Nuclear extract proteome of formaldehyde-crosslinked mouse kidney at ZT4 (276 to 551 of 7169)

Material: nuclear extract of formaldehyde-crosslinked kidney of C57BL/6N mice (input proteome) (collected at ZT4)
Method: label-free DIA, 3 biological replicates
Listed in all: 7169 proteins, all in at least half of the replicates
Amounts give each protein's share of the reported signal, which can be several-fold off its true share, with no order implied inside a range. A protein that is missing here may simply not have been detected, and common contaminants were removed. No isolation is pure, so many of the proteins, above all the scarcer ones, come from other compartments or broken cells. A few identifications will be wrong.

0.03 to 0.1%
gene_name,protein,usual_location
Aadat,"Kynurenine/alpha-aminoadipate aminotransferase, mitochondrial",mitochondrion
Abcd3,ATP-binding cassette sub-family D member 3,peroxisome
Abhd11,sn-1-specific diacylglycerol lipase ABHD11,mitochondrion
Acadvl,"Very long-chain specific acyl-CoA dehydrogenase, mitochondrial",mitochondrion
Acat2,"Acetyl-CoA acetyltransferase, cytosolic",cytoplasm and cytosol
Acsm1,"Acyl-coenzyme A synthetase ACSM1, mitochondrial",mitochondrion
Acsm3,"Acyl-coenzyme A synthetase ACSM3, mitochondrial",mitochondrion
Actn1,Alpha-actinin-1,cytoplasm and cytoskeleton
Acy3,N-acyl-aromatic-L-amino acid amidohydrolase (carboxylate-forming),apical cell membrane and cytoplasm
Ahcy,Adenosylhomocysteinase,cytoplasm and melanosome
Ak2,"Adenylate kinase 2, mitochondrial",mitochondrion
Akr1c14,3-alpha-hydroxysteroid dehydrogenase type 1,
Aldh1l1,Cytosolic 10-formyltetrahydrofolate dehydrogenase,cytoplasm and cytosol
Amacr,Alpha-methylacyl-CoA racemase,peroxisome and mitochondrion
Apoa2,Apolipoprotein A-II,secreted
Arf2,ADP-ribosylation factor 2,Golgi
Arf3/Arf1,ADP-ribosylation factor 3,Golgi and cytoplasm
Arhgdia,Rho GDP-dissociation inhibitor 1,cytoplasm
Arpc5,Actin-related protein 2/3 complex subunit 5,cytoplasm and cytoskeleton
Atp5me,"ATP synthase F(0) complex subunit e, mitochondrial",mitochondrion
Atp5mg,"ATP synthase F(0) complex subunit g, mitochondrial",mitochondrion
Atp6v0c,V-type proton ATPase 16 kDa proteolipid subunit c,cytoplasmic vesicle and clathrin-coated vesicle membrane
Atp6v1g1,V-type proton ATPase subunit G 1,apical cell membrane
Bgn,Biglycan,secreted and extracellular space
Blvrb,Flavin reductase (NADPH),cytoplasm
Bpnt1,"3'(2'),5'-bisphosphate nucleotidase 1",
Btf3,Transcription factor BTF3,cytoplasm and nucleus
Ca3,Carbonic anhydrase 3,cytoplasm
Caprin1,Caprin-1,cytoplasm and cytoplasmic ribonucleoprotein granule
Capza2,F-actin-capping protein subunit alpha-2,
Cda,Cytidine deaminase,
Cdh1,Cadherin-1,cell junction and adherens junction
Cfl1,Cofilin-1,nucleus and cytoplasm
Chp1,Calcineurin B homologous protein 1,nucleus and cytoplasm
Cisd1,CDGSH iron-sulfur domain-containing protein 1,mitochondrion
Cisd3,"CDGSH iron-sulfur domain-containing protein 3, mitochondrial",mitochondrion
Clic4,Chloride intracellular channel protein 4,cytoplasm and cytoskeleton
Clint1,Clathrin interactor 1,cytoplasm and perinuclear region
Col6a1,Collagen alpha-1(VI) chain,secreted and extracellular space
Col6a3,"Collagen, type VI, alpha 3",
Cotl1,Coactosin-like protein,cytoplasm and cytoskeleton
Cox4i1,"Cytochrome c oxidase subunit 4 isoform 1, mitochondrial",mitochondrion
Cox5a,"Cytochrome c oxidase subunit 5A, mitochondrial",mitochondrion
Cox5b,"Cytochrome c oxidase subunit 5B, mitochondrial",mitochondrion
Cox6c,Cytochrome c oxidase subunit 6C,mitochondrion
Cpt2,"Carnitine O-palmitoyltransferase 2, mitochondrial",mitochondrion
Crip1,Cysteine-rich protein 1,
Cryzl2,Quinone oxidoreductase-like protein 2,
Csnk2b,Casein kinase II subunit beta,nucleus
Csrp1,Cysteine and glycine-rich protein 1,nucleus
Ctnna1,Catenin alpha-1,cytoplasm and cytoskeleton
Ctsa,Lysosomal protective protein,lysosome
Ctsd,Cathepsin D,lysosome and melanosome
Cttn,Src substrate cortactin,cytoplasm and cytoskeleton
Cyb5b,Cytochrome b5 type B,mitochondrion
Dag1,Dystroglycan 1,secreted and extracellular space
Dazap1,DAZ-associated protein 1,cytoplasm and nucleus
Dcn,Decorin,secreted and extracellular space
Dctn2,Dynactin subunit 2,cytoplasm and cytoskeleton
Ddah1,"N(G),N(G)-dimethylarginine dimethylaminohydrolase 1",
Dglucy,"D-glutamate cyclase, mitochondrial",mitochondrion
Dlat,"Dihydrolipoyllysine-residue acetyltransferase component of pyruvate dehydrogenase complex, mitochondrial",mitochondrion
Dmtn,Dematin,cytoplasm and cytosol
Dnaja1,DnaJ homolog subfamily A member 1,membrane and cytoplasm
Dnajb11,DnaJ homolog subfamily B member 11,endoplasmic reticulum
Dstn,Destrin,
Dusp3,Dual specificity protein phosphatase 3,nucleus and cytoplasm
Dynll2,"Dynein light chain 2, cytoplasmic",cytoplasm and cytoskeleton
Echdc3,"Enoyl-CoA hydratase domain-containing protein 3, mitochondrial",mitochondrion
Eef1b,Elongation factor 1-beta,
Eef1g,Elongation factor 1-gamma,
Ehd3,EH domain-containing protein 3,recycling endosome membrane and cell membrane
Ephx2,Bifunctional epoxide hydrolase 2,cytoplasm and peroxisome
Ethe1,"Persulfide dioxygenase ETHE1, mitochondrial",cytoplasm and nucleus
Ezr,Ezrin,apical cell membrane and cell projection
Fabp3,"Fatty acid-binding protein, heart",cytoplasm
Fasn,Fatty acid synthase,cytoplasm and melanosome
Fbp1,"Fructose-1,6-bisphosphatase 1",
Fkbp4,Peptidyl-prolyl cis-trans isomerase FKBP4,cytoplasm and cytosol
Flna,Filamin-A,cytoplasm and cell cortex
Ftl1,Ferritin light chain 1,cytoplasm and cytoplasmic vesicle
Glo1,Lactoylglutathione lyase,
Glrx3,Glutaredoxin-3,cytoplasm and cytosol
Glul,Glutamine synthetase,cytoplasm and cytosol
Got2,"Aspartate aminotransferase, mitochondrial",mitochondrion and cell membrane
Gpi,Glucose-6-phosphate isomerase,cytoplasm and secreted
Grn,Progranulin,secreted and lysosome
Gsn,Gelsolin,cytoplasm and cytoskeleton
Gstk1,Glutathione S-transferase kappa 1,mitochondrion
Gstt2,Glutathione S-transferase theta-2,cytoplasm and cytosol
H1-5,Histone H1.5,nucleus and chromosome
Hao2,2-Hydroxyacid oxidase 2,peroxisome
Hdgf,Hepatoma-derived growth factor,nucleus and cytoplasm
Hdgfl2,Hepatoma-derived growth factor-related protein 2,cytoplasm and nucleus
Hdlbp,Vigilin,cytoplasm and nucleus
Hmgcl,"Hydroxymethylglutaryl-CoA lyase, mitochondrial",mitochondrion and peroxisome
Hmgn2,Non-histone chromosomal protein HMG-17,nucleus and cytoplasm
Hnrnpa0,Heterogeneous nuclear ribonucleoprotein A0,nucleus
Hnrnpf,Heterogeneous nuclear ribonucleoprotein F,nucleus and nucleoplasm
Hnrnpu,Heterogeneous nuclear ribonucleoprotein U,nucleus and chromosome
Hscb,Iron-sulfur cluster co-chaperone protein HscB,cytoplasm and mitochondrion
Hsd17b10,3-hydroxyacyl-CoA dehydrogenase type-2,mitochondrion
Hsd17b4,Peroxisomal multifunctional enzyme type 2,peroxisome
Hsp90b1,Endoplasmin,endoplasmic reticulum and sarcoplasmic reticulum lumen
Hspa1b,Heat shock 70 kDa protein 1B,cytoplasm and cytoskeleton
Hspg2,Basement membrane-specific heparan sulfate proteoglycan core protein,secreted and extracellular space
Iah1,Isoamyl acetate-hydrolyzing esterase 1 homolog,
Igfbp3,Insulin-like growth factor-binding protein 3,secreted
Igkc,Immunoglobulin kappa constant,
Ilk,Scaffold protein ILK,cell junction and focal adhesion
Inmt,Indolethylamine N-methyltransferase,cytoplasm
Ivd,"Isovaleryl-CoA dehydrogenase, mitochondrial",mitochondrion
Khdrbs1,"KH domain-containing, RNA-binding, signal transduction-associated protein 1",nucleus and cytoplasm
Khsrp,Far upstream element-binding protein 2,nucleus and cytoplasm
Krt8,"Keratin, type II cytoskeletal 8",cytoplasm and nucleus
Lad1,Ladinin-1,secreted and extracellular space
Lap3,Cytosol aminopeptidase,cytoplasm
Lasp1,LIM and SH3 domain protein 1,cytoplasm and cell cortex
Lgmn,Legumain,lysosome
Lmnb2,Lamin-B2,nucleus
Lpp,Lipoma-preferred partner homolog,nucleus and cytoplasm
Lrrc59,Leucine-rich repeat-containing protein 59,microsome membrane and endoplasmic reticulum
Lypla1,Acyl-protein thioesterase 1,cytoplasm and cell membrane
Lyplal1,Lysophospholipase-like protein 1,cytoplasm and cytosol
Magoh/Magohb,Protein mago nashi homolog,nucleus and cytoplasm
Matr3,Matrin-3,nucleus
Mccc1,"Methylcrotonoyl-CoA carboxylase subunit alpha, mitochondrial",mitochondrion
Mccc2,"Methylcrotonoyl-CoA carboxylase beta chain, mitochondrial",mitochondrion
Mecp2,Methyl-CpG-binding protein 2,nucleus
Mep1a,Meprin A subunit alpha,membrane
Mettl26,Methyltransferase-like 26,
Mmut,"Methylmalonyl-CoA mutase, mitochondrial",mitochondrion and cytoplasm
Mpp1,55 kDa erythrocyte membrane protein,cell membrane and cell projection
Msra,Mitochondrial peptide methionine sulfoxide reductase,mitochondrion and cytoplasm
Mthfd1,"C-1-tetrahydrofolate synthase, cytoplasmic",cytoplasm
Mtpn,Myotrophin,cytoplasm and nucleus
Myl12a,"Isoform of Q3THE2, Myosin, light chain 12A, regulatory, non-sarcomeric",
Myl12b,Myosin regulatory light chain 12B,
Myo6,Unconventional myosin-VI,Golgi and nucleus
Naxd,ATP-dependent (S)-NAD(P)H-hydrate dehydratase,mitochondrion
Nccrp1,F-box only protein 50,cytoplasm
Ncl,Nucleolin,nucleus and nucleolus
Ndufa12,NADH dehydrogenase [ubiquinone] 1 alpha subcomplex subunit 12,mitochondrion
Ndufa6,NADH dehydrogenase [ubiquinone] 1 alpha subcomplex subunit 6,mitochondrion
Ndufa7,NADH dehydrogenase [ubiquinone] 1 alpha subcomplex subunit 7,mitochondrion
Ndufb1,NADH dehydrogenase [ubiquinone] 1 beta subcomplex subunit 1,mitochondrion
Ndufb10,NADH dehydrogenase [ubiquinone] 1 beta subcomplex subunit 10,mitochondrion
Ndufb6,NADH dehydrogenase [ubiquinone] 1 beta subcomplex subunit 6,mitochondrion
Ndufb7,NADH dehydrogenase [ubiquinone] 1 beta subcomplex subunit 7,mitochondrion
Ndufb9,NADH dehydrogenase [ubiquinone] 1 beta subcomplex subunit 9,mitochondrion
Ndufs3,"NADH dehydrogenase [ubiquinone] iron-sulfur protein 3, mitochondrial",mitochondrion
Ndufs4,"NADH dehydrogenase [ubiquinone] iron-sulfur protein 4, mitochondrial",mitochondrion
Ndufs5,NADH dehydrogenase [ubiquinone] iron-sulfur protein 5,mitochondrion
Ndufv1,"NADH dehydrogenase [ubiquinone] flavoprotein 1, mitochondrial",mitochondrion
Nipsnap1,Protein NipSnap homolog 1,mitochondrion
Nit1,Deaminated glutathione amidase,mitochondrion and cytoplasm
Nt5c,"5'(3')-deoxyribonucleotidase, cytosolic type",cytoplasm
Nup62,Nuclear pore glycoprotein p62,nucleus and nuclear pore complex
Otub1,Ubiquitin thioesterase OTUB1,cytoplasm
Oxct1,"Succinyl-CoA:3-ketoacid coenzyme A transferase 1, mitochondrial",mitochondrion
Pabpc1,Polyadenylate-binding protein 1,cytoplasm and stress granule
Pacsin2,Protein kinase C and casein kinase substrate in neurons protein 2,cytoplasm and cytoskeleton
Pah,Phenylalanine-4-hydroxylase,
Papss2,Bifunctional 3'-phosphoadenosine 5'-phosphosulfate synthase 2,
Parva,Alpha-parvin,cell junction and focal adhesion
Pcca,"Propionyl-CoA carboxylase alpha chain, mitochondrial",mitochondrion
Pdcd6,Programmed cell death protein 6,endoplasmic reticulum and cytoplasmic vesicle
Pdhb,"Pyruvate dehydrogenase E1 component subunit beta, mitochondrial",mitochondrion
Pdia6,Protein disulfide-isomerase A6,endoplasmic reticulum and cell membrane
Pdzk1,Na(+)/H(+) exchange regulatory cofactor NHE-RF3,membrane and cell membrane
Pgam1,Phosphoglycerate mutase 1,
Phb1,Prohibitin 1,mitochondrion and nucleus
Phb2,Prohibitin-2,mitochondrion and cytoplasm
Pin1,Peptidyl-prolyl cis-trans isomerase NIMA-interacting 1,nucleus and cytoplasm
Pkm,Pyruvate kinase PKM,cytoplasm and nucleus
Podxl,Podocalyxin,apical cell membrane and cell projection
Por,NADPH--cytochrome P450 reductase,endoplasmic reticulum
Ppib,Peptidyl-prolyl cis-trans isomerase B,endoplasmic reticulum and melanosome
Ppif,"Peptidyl-prolyl cis-trans isomerase F, mitochondrial",mitochondrion
Ppp2r1a,Serine/threonine-protein phosphatase 2A 65 kDa regulatory subunit A alpha isoform,cytoplasm and nucleus
Prelp,Prolargin,secreted and extracellular space
Prodh,"Proline dehydrogenase 1, mitochondrial",mitochondrion
Psme1,Proteasome activator complex subunit 1,
Ptbp1,Polypyrimidine tract-binding protein 1,nucleus
Pura,Transcriptional activator protein Pur-alpha,nucleus
Qdpr,Dihydropteridine reductase,
Rab11b,Ras-related protein Rab-11B,recycling endosome membrane and cytoplasmic vesicle
Rac1,Ras-related C3 botulinum toxin substrate 1,cell membrane and melanosome
Rbbp4,Histone-binding protein RBBP4,nucleus and chromosome
Rbbp9,Serine hydrolase RBBP9,
Rbmx,"RNA-binding motif protein, X chromosome",nucleus
Rbpms,RNA-binding protein with multiple splicing,nucleus and cytoplasm
Rbpms2,RNA-binding protein with multiple splicing 2,cytoplasm and nucleus
Rnh1,Ribonuclease inhibitor,cytoplasm and nucleus
Rpl10,Large ribosomal subunit protein uL16,cytoplasm
Rpl10a,Large ribosomal subunit protein uL1,cytoplasm
Rpl11,Large ribosomal subunit protein uL5,nucleus and nucleolus
Rpl18a,Large ribosomal subunit protein eL20,cytoplasm
Rpl26,Large ribosomal subunit protein uL24,cytoplasm
Rpl27,Large ribosomal subunit protein eL27,cytoplasm and cytosol
Rpl3,Large ribosomal subunit protein uL3,nucleus and nucleolus
Rpl5,Large ribosomal subunit protein uL18,cytoplasm and nucleus
Rplp0,Large ribosomal subunit protein uL10,nucleus and cytoplasm
Rps13,Small ribosomal subunit protein uS15,cytoplasm and nucleus
Rps15a,Small ribosomal subunit protein uS8,cytoplasm and nucleus
Rps2,Small ribosomal subunit protein uS5,cytoplasm and nucleus
Rps25,Small ribosomal subunit protein eS25,cytoplasm
Rps26,Small ribosomal subunit protein eS26,cytoplasm and cytosol
Rps28,Small ribosomal subunit protein eS28,cytoplasm and cytosol
Rps3,Small ribosomal subunit protein uS3,cytoplasm and nucleus
Rps5,Small ribosomal subunit protein uS7,cytoplasm and nucleus
Rpsa,Small ribosomal subunit protein uS2,cell membrane and cytoplasm
Rsu1,Ras suppressor protein 1,
S100a10,Protein S100-A10,
Sar1b,Small COPII coat GTPase SAR1B,endoplasmic reticulum and Golgi
Sardh,"Sarcosine dehydrogenase, mitochondrial",mitochondrion
Sdf2,Stromal cell-derived factor 2,secreted
Sdha,"Succinate dehydrogenase [ubiquinone] flavoprotein subunit, mitochondrial",mitochondrion
Sdhb,"Succinate dehydrogenase [ubiquinone] iron-sulfur subunit, mitochondrial",mitochondrion
Serpina1d,Alpha-1-antitrypsin 1-4,secreted
Serpinh1,Serpin H1,endoplasmic reticulum
Shmt2,"Serine hydroxymethyltransferase, mitochondrial",mitochondrion and cytoplasm
Slc12a1,Solute carrier family 12 member 1,apical cell membrane
Slc4a4,Electrogenic sodium bicarbonate cotransporter 1,basolateral cell membrane and cell membrane
Slirp,"SRA stem-loop-interacting RNA-binding protein, mitochondrial",mitochondrion and nucleus
Snip1,Smad nuclear-interacting protein 1,nucleus
Snrnp70,U1 small nuclear ribonucleoprotein 70 kDa,nucleus and nucleoplasm
Snrpa,U1 small nuclear ribonucleoprotein A,nucleus
Snrpd2,Small nuclear ribonucleoprotein Sm D2,cytoplasm and cytosol
Snrpd3,Small nuclear ribonucleoprotein Sm D3,cytoplasm and cytosol
Snx3,Sorting nexin-3,early endosome and cytoplasmic vesicle
Sod1,Superoxide dismutase [Cu-Zn],cytoplasm and nucleus
Sod2,"Superoxide dismutase [Mn], mitochondrial",mitochondrion
Sod3,Extracellular superoxide dismutase [Cu-Zn],secreted and extracellular space
Spr,Sepiapterin reductase,cytoplasm
Srsf1,Serine/arginine-rich splicing factor 1,cytoplasm and nucleus
Srsf5,Serine/arginine-rich splicing factor 5,nucleus
Srsf6,Serine/arginine-rich splicing factor 6,nucleus
Ssr1,Translocon-associated protein subunit alpha,endoplasmic reticulum
Ssr4,Translocon-associated protein subunit delta,endoplasmic reticulum
Stip1,Stress-induced-phosphoprotein 1,cytoplasm and nucleus
Sucla2,"Succinate--CoA ligase [ADP-forming] subunit beta, mitochondrial",mitochondrion
Suclg2,"Succinate--CoA ligase [GDP-forming] subunit beta, mitochondrial",mitochondrion
Sult1c2,Sulfotransferase 1C2,cytoplasm and lysosome
Tagln,Transgelin,cytoplasm
Tinag,Tubulo-interstitial nephritis antigen,
Tkfc,Triokinase/FMN cyclase,
Tmed10,Transmembrane emp24 domain-containing protein 10,endoplasmic reticulum and Golgi
Tmod3,Tropomodulin-3,cytoplasm and cytoskeleton
Tmpo,"Lamina-associated polypeptide 2, isoforms beta/delta/epsilon/gamma",nucleus and chromosome
Tns1,Tensin-1,cell surface and cell junction
Tpt1,Translationally-controlled tumor protein,cytoplasm
Tra2b,Transformer-2 protein homolog beta,nucleus
Tuba4a,Tubulin alpha-4A chain,cytoplasm and cytoskeleton
Tubb2a,Tubulin beta-2A chain,cytoplasm and cytoskeleton
Tubb5,Tubulin beta-5 chain,cytoplasm and cytoskeleton
Tubb6,Tubulin beta-6 chain,cytoplasm and cytoskeleton
Txn2,"Thioredoxin, mitochondrial",mitochondrion
Ube2l3,Ubiquitin-conjugating enzyme E2 L3,nucleus and cytoplasm
Ube2z,Ubiquitin-conjugating enzyme E2 Z,cytoplasm and nucleus
Ugt3a2,UDP-glucuronosyltransferase 3A2,membrane
Uqcr10,Cytochrome b-c1 complex subunit 9,mitochondrion
Uqcrb,Cytochrome b-c1 complex subunit 7,mitochondrion
Uqcrc1,"Cytochrome b-c1 complex subunit 1, mitochondrial",mitochondrion
Uqcrc2,"Cytochrome b-c1 complex subunit 2, mitochondrial",mitochondrion
Uqcrfs1,"Cytochrome b-c1 complex subunit Rieske, mitochondrial",mitochondrion
Uqcrh,"Cytochrome b-c1 complex subunit 6, mitochondrial",mitochondrion
Vapa,Vesicle-associated membrane protein-associated protein A,endoplasmic reticulum and cell membrane
Vapb,Vesicle-associated membrane protein-associated protein B,endoplasmic reticulum
Vcl,Vinculin,cell membrane and cell junction
Vdac1,Non-selective voltage-gated ion channel VDAC1,mitochondrion and cell membrane
Vil1,Villin-1,cytoplasm and cytoskeleton
Vps29,Vacuolar protein sorting-associated protein 29,cytoplasm and membrane
Vwa8,von Willebrand factor A domain-containing protein 8,mitochondrion
Wasl,Actin nucleation-promoting factor WASL,cytoplasm and cytoskeleton
Xylb,Xylulose kinase,